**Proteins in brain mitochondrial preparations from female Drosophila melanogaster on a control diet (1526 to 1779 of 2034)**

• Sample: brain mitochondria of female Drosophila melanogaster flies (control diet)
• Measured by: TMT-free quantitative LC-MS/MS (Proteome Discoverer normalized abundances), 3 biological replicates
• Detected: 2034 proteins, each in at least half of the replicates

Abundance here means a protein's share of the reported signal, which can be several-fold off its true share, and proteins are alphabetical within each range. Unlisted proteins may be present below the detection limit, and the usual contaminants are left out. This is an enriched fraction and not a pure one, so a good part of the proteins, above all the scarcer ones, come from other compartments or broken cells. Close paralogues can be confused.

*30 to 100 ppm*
• Adipokinetic hormone (Akh)
• isoform B (Ama)
• SD22308p (anon-EST:Posey262)
• Probable arginine--tRNA ligase, cytoplasmic (ArgRS)
• E2 ubiquitin-conjugating enzyme (BcDNA:RE63412)
• UPAR/Ly6 domain-containing protein bero (bero)
• GH21273p (BEST:LD29996)
• Leucine carboxyl methyltransferase 1 (BG:DS09217.4)
• Mitochondrial import inner membrane translocase subunit Tim16 (blp)
• Protein bride of sevenless (boss)
• Brahma, isoform E (brm)
• U5 small nuclear ribonucleoprotein 200 kDa helicase (Brr2)
• Calpain-A, isoform D (CalpA)
• GH16843p (CG2159)
• Uncharacterized protein, isoform C (CG5566)
• Zinc finger CCCH domain-containing protein 15 homolog (CG8635)
• Alanine--glyoxylate aminotransferase 2-like (CG8745)
• Proteasome-associated protein ECM29 homolog (CG8858)
• Carnitine palmitoyltransferase 2 (CPT2)
• COP9 signalosome complex subunit 6 (CSN6)
• Choline transporter-like 1 (Ctl1)
• ATP-binding domain-containing protein 4 (Dmel\CG1578)
• GH23275p (Dmel\CG2246)
• GH17980p (Dmel\CG3397)
• RH13835p (Dmel\CG5746)
• Coactosin-like protein (Dmel\CG6891)
• 3'(2'),5'-bisphosphate nucleotidase 1 (Dmel\CG7789)
• Enhancer of bithorax, isoform H (E(bx))
• Protein gone early (goe)
• G protein-coupled receptor kinase 1 (Gprk1)
• Glutathione S transferase E13, isoform A (GstE13)
• 2-hydroxyacyl-CoA lyase (Hacl)
• Host cell factor (Hcf)
• Isoleucyl-tRNA synthetase (IleRS)
• Klaroid protein (koi)
• La-related protein Larp4B (Larp4B)
• LD02709p (Map60)
• Multiprotein bridging factor 1, isoform E (mbf1)
• GEO12235p1 (Mia40)
• Mushroom-body expressed, isoform G (mub)
• Ornithine aminotransferase, mitochondrial (Oat)
• General odorant-binding protein 99a (Obp99a)
• Otefin (Ote)
• Cytochrome b-c1 complex subunit 9 (ox)
• Proliferating cell nuclear antigen 2 (PCNA2)
• Probable prefoldin subunit 5 (Pfdn5)
• 6-phosphofructo-2-kinase (Pfrx)
• Peptidylglycine alpha-hydroxylating monooxygenase (Phm)
• Transmembrane protein 11 homolog, mitochondrial (Pmi)
• Glycine cleavage system H protein, mitochondrial (ppl)
• Pre-mRNA-processing factor 31 (Prp31)
• Ras-related protein Rab-14 (Rab14)
• Ras-related protein Rac2 (Rac2)
• Protein Rae1 (Rae1)
• RNA-binding protein Musashi homolog Rbp6 (Rbp6)
• Resistant to dieldrin, isoform E (Rdl)
• GH15296p (Scp1)
• LD03592p (Snap29)
• RE05274p (sosie)
• RH59310p (spidey)
• IP02644p (Syn1)
• Serine/threonine-protein kinase Tao (Tao)
• Transitional endoplasmic reticulum ATPase TER94 (TER94)
• Mitochondrial import inner membrane translocase subunit Tim9 (Tim9a)
• Uncoordinated 115a, isoform F (Unc-115a)
• Complex III subunit 8 (UQCR-Q)

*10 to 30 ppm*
• Guanylate binding protein 128up (128up)
• glutaryl-CoA dehydrogenase (ETF) (152078_at)
• Arylalkylamine N-acetyltransferase-like 7, isoform A (AANATL7)
• Angiotensin-converting enzyme-related protein (Acer)
• Acyl-coenzyme A oxidase 1 (Acox1)
• Adenosine kinase (Adk2)
• Adenylosuccinate lyase (AdSL)
• Receptor protein-tyrosine kinase (Alk)
• Uncharacterized protein, isoform D (anon-EST:fe2C9)
• RE33981p (anon-EST:Posey268)
• Uncharacterized protein, isoform A (anon-WO0118547.141)
• 3-oxoacyl-[acyl-carrier-protein] synthase (anon-WO0118547.367)
• RE58324p (anon-WO02059370.23)
• AP-1 complex subunit gamma (AP-1gamma)
• Atlastin (atl)
• Uncharacterized protein, isoform T (B7YZL3)
• Brahma associated protein 111kD (Bap111)
• Bomanin bicipital 2, isoform A (BomBc2)
• Protein bunched, class 2/F/G isoform (bun)
• Puff-specific protein Bx42 (Bx42)
• Calpain-B (CalpB)
• Coiled-coil domain-containing protein 58 (Ccdc58)
• Combgap, isoform L (cg)
• Uncharacterized protein, isoform A (CG12822-PA)
• Uncharacterized protein, isoform B (CG15207)
• GH15921p (cg16820)
• Myosin-7a binding protein, isoform Q (CG2088)
• Zinc finger TRAF-type-containing protein 1 homolog (CG32486)
• NFU1 iron-sulfur cluster scaffold homolog, mitochondrial (CG32500)
• RE23139p1 (CG32920)
• Uncharacterized protein CG45076 (CG45076)
• Interleukin enhancer-binding factor 2 homolog (CG5641)
• LP11564p (CG9545)
• Cdc42-interacting protein 4, isoform B (Cip4)
• Transcription factor Clamp (Clamp)
• BCL2-associated athanogene 6 (clone)
• Carrier of wingless, isoform E (Cow)
• Exportin-2 (Cse1)
• COP9 signalosome complex subunit 3 (CSN3)
• COP9 signalosome complex subunit 5 (CSN5)
• Neural cell adhesion molecule 2 (CT35363)
• C-terminal binding protein, isoform F (CtBP)
• Probable cytochrome P450 6d5 (Cyp6d5)
• NADPH:adrenodoxin oxidoreductase, mitochondrial (dare)
• ATP-dependent RNA helicase DHX15 homolog (Dhx15)
• Dynein light chain Tctex-type (Dlc90F)
• Uncharacterized protein, isoform A (Dmel\CG10512)
• LD44267p (Dmel\CG1105)
• GEO05133p1 (Dmel\CG11523)
• LD37516p (Dmel\CG11771)
• RE51612p (Dmel\CG11980)
• Cuticle protein 16.5 (Dmel\CG13047)
• LD43819p (Dmel\CG1416)
• ATP-binding cassette sub-family F member 1 (Dmel\CG1703)
• Uncharacterized protein, isoform B (Dmel\CG17493)
• Uncharacterized protein, isoform D (Dmel\CG18135)
• m7GpppX diphosphatase (Dmel\CG2091)
• GH08043p (Dmel\CG3223)
• HDC05827 (Dmel\CG34228)
• Oxysterol-binding protein (Dmel\CG3860)
• Transporter (Dmel\CG43066)
• LD39232p2 (Dmel\CG43346)
• FI03324p (Dmel\CG4752)
• LD34147p (Dmel\CG5080)
• LD42035p (Dmel\CG5126)
• FI05614p (Dmel\CG5758)
• oxaloacetate tautomerase (Dmel\CG5793)
• Queuosine salvage protein (Dmel\CG9752)
• Segment polarity protein dishevelled (dsh)
• Ubiquitin thioesterase OTU1 (dYOD1)
• Enhancer of yellow 2 transcription factor (e(y)2)
• Eukaryotic translation initiation factor 3 subunit F-1 (eIF3f1)
• Protein anoxia up-regulated (fau)
• Adrenodoxin-like protein 1, mitochondrial (Fdx1)
• Flavin-containing monooxygenase (Fmo-2)
• IP03705p (GABA-B-R1)
• Galectin (galectin)
• Glutamate--cysteine ligase (Gclc)
• Glycine N-methyltransferase (Gnmt)
• Golgin-245 (Golgin245)
• Nuclear pore membrane glycoprotein 210 (Gp210)
• Protein groucho (gro)
• Glutaredoxin-related protein 5, mitochondrial (Grx5)
• Glutathione S transferase E11, isoform A (GstE11)
• Poly(U)-binding-splicing factor hfp (hfp)
• Heme oxygenase (Ho)
• Hermes, isoform A (hrm)
• GH21176p (Hyccin)
• Chitinase-like protein Idgf2 (Idgf2)
• FI21420p1 (Iqsec)
• Iron-sulfur cluster assembly enzyme IscU (IscU)
• BcDNA.GH05536 (Jhbp14)
• Kismet, isoform C (kis)
• Kugelkern, isoform A (kuk)
• DnaJ homolog l(2)tid, mitochondrial (l(2)tid)
• LIM and SH3 domain protein Lasp (Lasp)
• Leucyl-tRNA synthetase (LeuRS)
• Leucyl-tRNA synthetase (LeuRS-m)
• Licorne (lic)
• isoform C (Liprin-gamma)
• Lost and found, isoform C (loaf)
• FI19443p1 (lqf)
• isoform A (Moca-cyp)
• Myopic (mop)
• Mannose-6-phosphate isomerase (Mpi)
• 60S ribosomal protein L23 (mRpL14)
• FI07234p (mRpS28)
• Mitochondrial ribosomal protein S34 (mRpS34)
• S-methyl-5'-thioadenosine phosphorylase (Mtap)
• Glutamine-dependent NAD(+) synthetase (Nadsyn)
• ATP-dependent (S)-NAD(P)H-hydrate dehydratase (Naxd)
• Sodium/potassium/calcium exchanger Nckx30C (Nckx30C)
• Anion exchange protein (Ndae1)
• Negative elongation factor A, isoform B (Nelf-A)
• CCR4-NOT transcription complex subunit 3, isoform A (Not3)
• NPC intracellular cholesterol transporter 2 homolog a (Npc2a)
• Nuclear protein localization protein 4 homolog (Npl4)
• isoform F (NTPase)
• Probable nucleoporin Nup54 (Nup54)
• Nuclear pore glycoprotein p62 (Nup62)
• GDP-fucose protein O-fucosyltransferase 1 (O-fut1)
• General vesicular transport factor p115 (p115)
• Polyadenylate-binding protein 2 (Pabp2)
• Non-specific serine/threonine protein kinase (par-1)
• isoform F (Pax)
• Proliferating cell nuclear antigen (PCNA)
• [Pyruvate dehydrogenase (acetyl-transferring)] kinase, mitochondrial (Pdk)
• LD33695p (pins)
• Protein Pixie (pix)
• Protein kinase C (Pkn)
• Procollagen-lysine,2-oxoglutarate 5-dioxygenase (Plod)
• Coronin (pod1)
• Polymerase (DNA-directed), delta interacting protein 2, isoform B (POLDIP2)
• DNA-directed RNA polymerase II subunit RPB1 (Polr2A)
• DNA-directed RNA polymerase II subunit RPB2 (Polr2B)
• GM14138p (PP2C)
• Regulatory protein zeste (prod)
• Ran-binding protein M, isoform G (RanBPM)
• small monomeric GTPase (Rap2l)
• Ras-like protein 2 (Ras64B)
• RNA-binding protein 1 (Rbp1)
• Rab proteins geranylgeranyltransferase component A (Rep)
• Real-time, isoform B (retm)
• Rad, Gem/Kir family member 3, isoform E (Rgk3)
• Opsin Rh4 (Rh4)
• Rho GTPase activating protein at 1A, isoform E (RhoGAP1A)
• Rho GTPase-activating protein 39 (RhoGAP93B)
• Rab interacting lysosomal protein like, isoform B (Rilpl)
• LD23870p (RnpS1)
• Ribose-5-phosphate isomerase (Rpi)
• Scaffold attachment factor B, isoform B (Saf-B)
• AT19154p (Scox)
• Secretory 24AB, isoform A (Sec24AB)
• Semaphorin 1a, isoform G (Sema1a)
• Branchpoint-bridging protein (SF1)
• Splicing factor 3A subunit 1 (Sf3a1)
• AT02057p (Sgip1)
• Pyridoxal 5'-phosphate synthase (sgll)
• Potassium voltage-gated channel protein Shal (Shal)
• Still life, isoform M (sif)
• FI20236p1 (SMAP)
• U1 small nuclear ribonucleoprotein A (snf)
• Sorbitol dehydrogenase (Sord2)
• Aminopeptidase (SP1029)
• BM-40 (SPARC)
• Sphingosine-1-phosphate lyase (Sply)
• Serine protease inhibitor 88Ea (Spn88Ea)
• Transcription elongation factor SPT5 (Spt5)
• Signal recognition particle 54 kDa protein (Srp54k)
• Protein EFR3 homolog cmp44E (stmA)
• isoform E (Sur-8)
• JNK-interacting protein 3 (syd)
• FI18813p1 (Syt4)
• SD19278p (Tim23)
• FI16517p1 (Trax)
• Trithorax-like, isoform K (Trl)
• Tumor suppressor protein 101 (TSG101)
• AT08565p (Txl)
• Probable U2 small nuclear ribonucleoprotein A' (U2A)
• Unextended protein (uex)
• Ubiquitin fusion degradation protein 1 homolog (Ufd1)
• Troponin T, skeletal muscle (up)
• Vig2, isoform B (vig2)
• LD44824p (vlc)
• LD27967p (Vti1a)
• LD41958p (Wdfy2)
• GH03113p (wrapper)
• Putative inactive tyrosine-protein kinase Wsck (Wsck)